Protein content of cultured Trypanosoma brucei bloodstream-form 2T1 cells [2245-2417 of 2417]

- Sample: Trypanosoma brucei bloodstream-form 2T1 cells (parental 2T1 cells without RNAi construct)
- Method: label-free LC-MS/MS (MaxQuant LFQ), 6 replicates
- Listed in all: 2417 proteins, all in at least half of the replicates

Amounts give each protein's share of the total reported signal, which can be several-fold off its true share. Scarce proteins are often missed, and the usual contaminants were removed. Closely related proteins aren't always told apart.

gene,protein_id,description,share (ppm),detected_in
Tb927.7.5190,Tb927.7.5190:mRNA-p1,"hypothetical protein, conserved",25,4/6
Tb927.11.10270,Tb927.11.10270:mRNA-p1,"Golgi SNAP receptor complex member 1, putative",25,4/6
Tb927.10.6750,Tb927.10.6750:mRNA-p1,"Plasma-membrane choline transporter, putative",25,4/6
Tb927.10.15940,Tb927.10.15940:mRNA-p1,"cation transporter, putative",25,3/6
Tb927.10.12850,Tb927.10.12850:mRNA-p1,ttaggg binding factor,25,3/6
Tb927.4.1630,Tb927.4.1630:mRNA-p1,ribosomal RNA processing protein 6,25,3/6
Tb927.3.4500,Tb927.3.4500:mRNA-p1,"Fumarate hydratase class I, cytosolic",25,4/6
Tb927.11.10770,Tb927.11.10770:mRNA-p1,"VHS domain containing protein, putative",25,4/6
Tb927.1.1620,Tb927.1.1620,"ATP-dependent DEAD/H RNA helicase, putative",25,5/6
Tb927.8.7440,Tb927.8.7440:mRNA-p1,"lipase, putative",25,3/6
Tb927.8.1090,Tb927.8.1090:mRNA-p1,,25,6/6
Tb927.9.10200,Tb927.9.10200:mRNA-p1,"hypothetical protein, conserved",25,6/6
Tb927.11.6470,Tb927.11.6470:mRNA-p1,MICOS complex subunit MIC16,25,4/6
Tb927.2.5200,Tb927.2.5200:mRNA-p1,"hypothetical protein, conserved",25,5/6
Tb927.5.4470,Tb05.5K5.120,adenylate cyclase,24,4/6
Tb927.4.200,Tb927.4.200:mRNA-p1,"retrotransposon hot spot protein 1 (RHS1), putative",24,3/6
Tb927.8.1160,Tb927.8.1160:mRNA-p1,"vacuolar-type Ca2+-ATPase, putative",24,3/6
Tb927.5.2690,Tb927.5.2690:mRNA-p1,"inositol-1(or 4)-monophosphatase 1, putative",24,4/6
Tb927.11.1440,Tb927.11.1440:mRNA-p1,"hypothetical protein, conserved",24,3/6
Tb927.10.2700,Tb927.10.2700:mRNA-p1,predicted WD40 repeat protein,24,4/6
Tb927.7.280,Tb927.7.280:mRNA-p1,"cyclophilin-type peptidyl-prolyl cis-trans isomerase, putative",24,4/6
Tb927.9.1340,Tb927.9.1340:mRNA-p1,Myosin-like protein 2,24,4/6
Tb927.11.6810,Tb927.11.6810:mRNA-p1,"tubulin-tyrsoine ligase-like protein, putative",24,4/6
Tb927.11.12920,Tb927.11.12920:mRNA-p1,"hypothetical protein, conserved",24,6/6
Tb927.11.16080,Tb927.11.16080:mRNA-p1,"Soluble NSF attachment protein, SNAP, putative",24,3/6
Tb927.11.4230,Tb927.11.4230:mRNA-p1,"hypothetical protein, conserved",24,6/6
Tb927.1.690,Tb927.1.690,Uncharacterized protein,24,3/6
Tb927.10.13520,Tb927.10.13520:mRNA-p1,"Zn-finger in Ran binding protein and others/FYVE zinc finger, putative",24,3/6
Tb927.5.350,Tb927.5.350:mRNA-p1,"75 kDa invariant surface glycoprotein, putative",24,3/6
Tb927.11.4290,Tb927.11.4290:mRNA-p1,40S ribosomal protein S12,24,3/6
Tb927.10.15390,Tb927.10.15390:mRNA-p1,Flagellum attachment zone protein 7,23,4/6
Tb927.1.4340,Tb927.1.4340,Uncharacterized protein,23,3/6
Tb927.3.4160,Tb927.3.4160:mRNA-p1,"XPC-binding domain/UBA/TS-N domain containing protein, putative",23,4/6
Tb927.10.7940,Tb927.10.7940:mRNA-p1,"methyltransferase, putative",23,3/6
Tb927.7.4810,Tb927.7.4810:mRNA-p1,"HD domain containing protein, putative",23,4/6
Tb927.11.15210,Tb927.11.15210:mRNA-p1,"TLR4 regulator and MIR-interacting MSAP, putative",23,3/6
Tb927.11.3350,Tb927.11.3350:mRNA-p1,"phospholipid-transporting ATPase 1-like protein, putative",23,4/6
Tb927.11.16850,Tb927.11.16850:mRNA-p1,"Golgi transport complex subunit 5, putative",22,4/6
Tb927.9.4290,Tb927.9.4290:mRNA-p1,"hypothetical protein, conserved",22,5/6
Tb927.2.3480,Tb927.2.3480:mRNA-p1,"transcription elongation factor s-II, putative",22,3/6
Tb927.11.16660,Tb927.11.16660:mRNA-p1,"Dopey, N-terminal, putative",22,3/6
Tb927.8.2040,Tb927.8.2040:mRNA-p1,"Domain of unknown function (DUF1767), putative",22,3/6
Tb927.1.3910,Tb927.1.3910,Anaphase-promoting complex subunit CDC23,22,5/6
Tb927.1.1730,Tb927.1.1730,RNA-editing substrate binding complex protein RESC15,22,4/6
Tb927.10.8110,Tb927.10.8110:mRNA-p1,"Protein of unknown function (DUF2453), putative",22,3/6
Tb927.4.4750,Tb927.4.4750:mRNA-p1,"hypothetical protein, conserved",22,4/6
Tb927.9.10920,Tb927.9.10920:mRNA-p1,kinetoplastid kinetochore protein 3,22,3/6
Tb927.11.10580,Tb927.11.10580:mRNA-p1,"COG (conserved oligomeric Golgi) complex component, COG2/Domain of unknown function (DUF3510), putative",21,5/6
Tb927.9.12980,Tb927.9.12980:mRNA-p1,"Alpha/beta hydrolase family, putative",21,4/6
Tb927.6.3020,Tb927.6.3020:mRNA-p1,"hypothetical protein, conserved",21,3/6
Tb927.1.1700,Tb927.1.1700,"AATF protein, putative",21,4/6
Tb927.7.3750,Tb927.7.3750:mRNA-p1,"TFIIF-stimulated CTD phosphatase, putative",21,3/6
Tb927.10.2260,Tb927.10.2260:mRNA-p1,"Ubiquitin family, putative",21,4/6
Tb927.10.13180,Tb927.10.13180:mRNA-p1,"Nrap protein, putative",21,3/6
Tb927.3.3390,Tb927.3.3390:mRNA-p1,"kinesin, putative",21,3/6
Tb927.11.9790,Tb927.11.9790:mRNA-p1,"calmodulin, putative",21,3/6
Tb927.9.4250,Tb927.9.4250:mRNA-p1,"hypothetical protein, conserved",21,3/6
Tb927.1.990,Tb927.1.990,Enkuring domain-containig protein,21,3/6
Tb927.10.9900,Tb927.10.9900:mRNA-p1,"ABC1 protein, putative",21,4/6
Tb927.8.4380,Tb927.8.4380:mRNA-p1,Archaic translocase of outer membrane 12 kDa subunit,21,3/6
Tb927.1.670,Tb927.1.670,"conserved protein, unknown function",21,3/6
Tb927.4.3180,Tb927.4.3180:mRNA-p1,"hypothetical protein, conserved",21,3/6
Tb927.11.16340,Tb927.11.16340:mRNA-p1,"Importin-beta N-terminal domain/HEAT-like repeat, putative",21,5/6
Tb927.11.12470,Tb927.11.12470:mRNA-p1,"hypothetical protein, conserved",21,3/6
Tb927.7.5770,Tb927.7.5770:mRNA-p1,Nuclear Dbf2-related kinase,21,3/6
Tb927.4.4320,Tb927.4.4320:mRNA-p1,"divalent cation tolerance protein, putative",20,3/6
Tb927.10.7580,Tb927.10.7580:mRNA-p1,"Exportin-5, putative",20,4/6
Tb927.10.4890,Tb927.10.4890:mRNA-p1,"zinc-finger of a C2HC-type, putative",20,3/6
Tb927.7.3870,Tb927.7.3870:mRNA-p1,"hypothetical protein, conserved",20,4/6
Tb927.11.2420,Tb927.11.2420:mRNA-p1,"Tubulin-tyrosine ligase family, putative",20,3/6
Tb927.10.13740,Tb927.10.13740:mRNA-p1,flagellum attachment zone protein 35,20,3/6
Tb927.11.14890,Tb927.11.14890:mRNA-p1,"DNA polymerase alpha/epsilon subunit B, putative",20,3/6
Tb927.3.1810,Tb927.3.1810:mRNA-p1,"hypothetical protein, conserved",20,3/6
Tb927.11.9870,Tb927.11.9870:mRNA-p1,Telomere-associated protein 1,20,3/6
Tb927.11.4890,Tb927.11.4890:mRNA-p1,Cap-specific mRNA (nucleoside-2-O-)-methyltransferase,20,4/6
Tb927.11.13930,Tb927.11.13930:mRNA-p1,"U3 small nucleolar ribonucleoprotein protein IMP3, putative",20,3/6
Tb927.8.5740,Tb927.8.5740:mRNA-p1,"proteasome 26S non-ATPase subunit 9, putative",20,4/6
Tb927.7.1580,Tb927.7.1580:mRNA-p1,"Vps52 / Sac2 family, putative",20,4/6
Tb927.4.770,Tb927.4.770:mRNA-p1,"ubiquitin-protein ligase, putative",20,4/6
Tb927.10.15640,Tb927.10.15640:mRNA-p1,"WD domain, G-beta repeat, putative",19,3/6
Tb927.10.9660,Tb927.10.9660:mRNA-p1,"Splicing factor CRN, putative",19,5/6
Tb927.11.4980,Tb927.11.4980:mRNA-p1,"ATP-dependent DEAD/H RNA helicase, putative",19,4/6
Tb927.2.6080,Tb927.2.6080:mRNA-p1,"hypothetical protein, conserved",19,4/6
Tb927.5.3240,Tb927.5.3240:mRNA-p1,"hypothetical protein, conserved",19,3/6
Tb927.9.13330,Tb927.9.13330:mRNA-p1,"hypothetical protein, conserved",19,3/6
Tb927.8.5710,Tb927.8.5710:mRNA-p1,"recombination initiation protein NBS1, putative",19,4/6
Tb927.7.1220,Tb927.7.1220:mRNA-p1,"hypothetical protein, conserved",19,4/6
Tb927.2.2430,Tb927.2.2430:mRNA-p1,"casein kinase II, alpha chain",18,3/6
Tb927.9.9020,Tb927.9.9020:mRNA-p1,"ribosome-interacting GTPase 2, putative",18,3/6
Tb927.2.3660,Tb927.2.3660:mRNA-p1,"paraflagellar rod component, putative",18,6/6
Tb927.8.5080,Tb927.8.5080:mRNA-p1,"fatty-acid amide hydrolase, putative",18,4/6
Tb927.9.3560,Tb927.9.3560:mRNA-p1,"hypothetical protein, conserved",18,3/6
Tb927.11.3340,Tb927.11.3340:mRNA-p1,"RNA-binding protein 34, putative",18,3/6
Tb927.7.4750,Tb927.7.4750:mRNA-p1,"hypothetical protein, conserved",18,3/6
Tb927.11.6010,Tb927.11.6010:mRNA-p1,"conserved protein, unknown function",18,3/6
Tb927.7.220,Tb927.7.220:mRNA-p1,CDP-DAG synthase,18,3/6
Tb927.10.10350,Tb927.10.10350:mRNA-p1,"STE/STE11 serine/threonine-protein kinase, putative",18,4/6
Tb927.11.15580,Tb927.11.15580:mRNA-p1,TFIIF-like transcription factor subunit 2,17,3/6
Tb927.8.4570,Tb927.8.4570:mRNA-p1,"Zinc finger, C3HC4 type (RING finger), putative",17,3/6
Tb927.9.7670,Tb927.9.7670:mRNA-p1,"hypothetical protein, conserved",17,3/6
Tb927.10.9410,Tb927.10.9410:mRNA-p1,Selenophosphate synthetase 2,17,3/6
Tb927.6.2490,Tb927.6.2490:mRNA-p1,succinate dehydrogenase subunit 7,17,3/6
Tb927.11.3100,Tb927.11.3100:mRNA-p1,Present in the outer mitochondrial membrane proteome 13,17,3/6
Tb927.6.5000,Tb927.6.5000:mRNA-p1,"Protein of unknown function (DUF773), putative",17,3/6
Tb927.10.15430,Tb927.10.15430:mRNA-p1,"Ankyrin repeats (3 copies), putative",17,3/6
Tb927.10.7700,Tb927.10.7700:mRNA-p1,ATP-binding cassette protein subfamily G,17,3/6
Tb927.1.1050,Tb927.1.1050,Metallo-dependent phosphatase-like domain-containing protein,17,4/6
Tb927.9.9750,Tb927.9.9750:mRNA-p1,"membrane- trafficking protein, putative",17,3/6
Tb927.4.1250,Tb927.4.1250:mRNA-p1,"peroxisome biogenesis factor 1, putative",17,4/6
Tb927.3.1190,Tb927.3.1190:mRNA-p1,"hypothetical protein, conserved",17,4/6
Tb927.10.11180,Tb927.10.11180:mRNA-p1,"Ubiquitin-like modifier-activating enzyme ATG7, putative",16,4/6
Tb927.11.3370,Tb927.11.3370:mRNA-p1,hypothetical protein,16,5/6
Tb11.v5.0191,Tb11.v5.0191.1-p1,"ELMO/CED-12 family, putative",16,3/6
Tb927.11.5890,Tb927.11.5890:mRNA-p1,"Domain of unknown function (DUF4505), putative",16,3/6
Tb927.10.1720,Tb927.10.1720:mRNA-p1,DExD/H RNA helicase Hel66,16,3/6
Tb927.11.12220,Tb927.11.12220:mRNA-p1,catalytic subunit of the vacuolar transporter chaperone 4,16,3/6
Tb927.6.3210,Tb927.6.3210:mRNA-p1,"Adenylate kinase, nuclear",16,3/6
Tb927.9.8810,Tb927.9.8810:mRNA-p1,"hypothetical protein, conserved",16,3/6
Tb927.11.15190,Tb927.11.15190:mRNA-p1,"Domain of unknown function (DUF4200), putative",16,3/6
Tb927.3.2280,Tb927.3.2280:mRNA-p1,"vacuolar sorting protein 33 , putative",16,4/6
Tb927.4.2850,Tb927.4.2850:mRNA-p1,"hypothetical protein, conserved",16,3/6
Tb927.11.8450,Tb927.11.8450:mRNA-p1,"Amastin surface glycoprotein, putative",16,3/6
Tb927.7.1630,Tb927.7.1630,Uncharacterized protein,16,3/6
Tb927.3.2190,Tb927.3.2190:mRNA-p1,Capping enzyme RNA triphosphatase 1,16,3/6
Tb927.10.8960,Tb927.10.8960:mRNA-p1,"hypothetical protein, conserved",15,4/6
Tb927.9.15330,Tb927.9.15330:mRNA-p1,"U3 small nucleolar RNA-associated protein 6, putative",15,4/6
Tb927.4.2370,Tb927.4.2370:mRNA-p1,"hypothetical protein, conserved",15,4/6
Tb927.11.3550,Tb927.11.3550:mRNA-p1,"XPA-interacting protein, putative",15,3/6
Tb927.10.8850,Tb927.10.8850:mRNA-p1,"A distinct subfamily of CDD/CDA-like deaminases, putative",15,3/6
Tb927.5.530,Tb927.5.530:mRNA-p1,"hypothetical protein, conserved",15,4/6
Tb927.10.15080,Tb927.10.15080:mRNA-p1,WD40 Repeat 1,15,3/6
Tb927.10.15170,Tb927.10.15170:mRNA-p1,"hypothetical protein, conserved",15,3/6
Tb927.7.840,Tb927.7.840:mRNA-p1,mitochondrial ATP synthase subunit k,14,3/6
Tb927.3.2830,Tb927.3.2830:mRNA-p1,"brix domain containing protein, putative",14,3/6
Tb927.9.2400,Tb927.9.2400:mRNA-p1,"hypothetical protein, conserved",14,3/6
Tb927.5.4430,Tb927.5.4430:mRNA-p1,"calcium/calmodulin-dependent protein kinase, putative",14,3/6
Tb927.7.2710,Tb927.7.2710:mRNA-p1,"NADH-cytochrome b5 reductase, putative",14,3/6
Tb927.4.3150,Tb927.4.3150:mRNA-p1,NUFIP body protein 1,14,3/6
Tb927.8.6020,Tb927.8.6020:mRNA-p1,"hypothetical protein, conserved",14,3/6
Tb927.10.12800,Tb927.10.12800:mRNA-p1,Zinc finger CCCH domain-containing protein 38,14,3/6
Tb927.10.2250,Tb927.10.2250:mRNA-p1,"ubiquitin-conjugating enzyme variant Kua homologue, putative",13,3/6
Tb927.10.1860,Tb927.10.1860:mRNA-p1,"hypothetical protein, conserved",13,3/6
Tb927.8.5800,Tb927.8.5800:mRNA-p1,"hypothetical protein, conserved",13,4/6
Tb927.8.5650,Tb927.8.5650:mRNA-p1,"hypothetical protein, conserved",13,3/6
Tb927.11.11780,Tb927.11.11780:mRNA-p1,"acyl-CoA dehydrogenase, putative",13,3/6
Tb927.8.8310,Tb927.8.8310:mRNA-p1,"chaperone protein DnaJ, putative",13,3/6
Tb927.10.13880,Tb927.10.13880:mRNA-p1,"hypothetical protein, conserved",12,3/6
Tb927.4.960,Tb927.4.960:mRNA-p1,"WD domain, G-beta repeat, putative",12,3/6
Tb927.11.14680,Tb927.11.14680:mRNA-p1,"phosphatidylinositol 3-related kinase, putative",12,3/6
Tb927.4.2890,Tb927.4.2890:mRNA-p1,"hypothetical protein, conserved",12,3/6
Tb927.7.4840,Tb927.7.4840:mRNA-p1,"hypothetical protein, conserved",12,3/6
DHSp,Q4GZD1,Deoxyhypusine synthase regulatory subunit,12,3/6
Tb927.10.460,Tb927.10.460:mRNA-p1,NIMA-related protein kinase,12,3/6
Tb927.10.7860,Tb927.10.7860:mRNA-p1,"hypothetical protein, conserved",12,3/6
Tb927.5.1560,Tb927.5.1560:mRNA-p1,"ATP-dependent DEAD/H RNA helicase, putative",11,3/6
Tb927.5.2390,Tb927.5.2390:mRNA-p1,"hypothetical protein, conserved",11,3/6
Tb927.11.3860,Tb927.11.3860:mRNA-p1,"hypothetical protein, conserved",11,3/6
Tb927.10.6220,Tb927.10.6220:mRNA-p1,5-3 exoribonuclease D,11,3/6
Tb927.9.4850,Tb927.9.4850:mRNA-p1,"leucine-rich repeat protein (LRRP), putative",10,3/6
Tb927.11.9560,Tb927.11.9560:mRNA-p1,"oxidoreductase, putative",10,4/6
Tb927.6.3220,Tb927.6.3220:mRNA-p1,"hypothetical protein, conserved",9.5,3/6
Tb927.1.650,Tb927.1.650,"conserved protein, unknown function",9.2,4/6
Tb927.3.4030,Tb927.3.4030:mRNA-p1,"hypothetical protein, conserved",9.2,3/6
Tb927.3.1390,Tb927.3.1390:mRNA-p1,"LMBR1-like membrane protein, putative",9.1,3/6
Tb927.10.8920,Tb927.10.8920:mRNA-p1,"ras-like small GTPase, putative",9.1,3/6
Tb927.2.5010,Tb927.2.5010:mRNA-p1,"Meiotic cell cortex C-terminal pleckstrin homology, putative",9,3/6
Tb927.10.8730,Tb927.10.8730:mRNA-p1,"ABC1 family, putative",9,3/6
Tb927.11.14450,Tb927.11.14450:mRNA-p1,"hypothetical protein, conserved",8.8,3/6
Tb927.11.6830,Tb927.11.6830:mRNA-p1,"Domain of unknown function(DUF2779), putative",8.5,3/6
Tb927.7.6470,Tb927.7.6470:mRNA-p1,"metallo-peptidase, Clan MK, Family M67",8.5,3/6
Tb927.10.12870,Tb927.10.12870:mRNA-p1,Basal body protein,8.2,3/6
Tb927.10.10690,Tb927.10.10690:mRNA-p1,"CEP19-like protein, putative",7.9,3/6
Tb927.7.2080,Tb927.7.2080:mRNA-p1,cap guanylyltransferase-methyltransferase 1,7.1,3/6